# Clostridioides difficile fchA, Methenyltetrahydrofolate cyclohydrolase (5,10-methenyltetrahydrofolate 5-hydrolase) [Q189R9]

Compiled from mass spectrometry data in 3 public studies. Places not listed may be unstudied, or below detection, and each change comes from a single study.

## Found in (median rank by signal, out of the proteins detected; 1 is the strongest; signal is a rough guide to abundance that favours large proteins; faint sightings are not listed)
• spores: rank 350 of 1100 (1 study)
• cultured cells: rank 580 of 1900 (1 study)
• cultured cells (Clostridioides difficile with Agathobacter rectalis): rank 980 of 1700 (1 study)

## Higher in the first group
• spores of Clostridioides difficile 630 vs vegetative cells of Clostridioides difficile 630 grown in culture; spores vs vegetative cells: 32-fold (n=3)

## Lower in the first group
• Clostridioides difficile 630 grown anaerobically in mGAM medium; co-culture with Agathobacter rectalis vs mono-culture: 2.3-fold (n=4)